Title: Aedes aegypti Uncharacterized protein (5579878) [Q17MH7]

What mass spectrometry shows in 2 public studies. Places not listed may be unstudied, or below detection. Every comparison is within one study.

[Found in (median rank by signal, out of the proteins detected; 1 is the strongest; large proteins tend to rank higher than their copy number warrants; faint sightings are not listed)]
midgut; rank 560 of 2900 (1 study)
testis (Aedes aegypti with Wolbachia pipientis); rank 1100 of 2400 (1 study)

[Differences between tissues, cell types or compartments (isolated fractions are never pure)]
early embryo vs testis [Aedes aegypti]: quantified only in testis (n=3)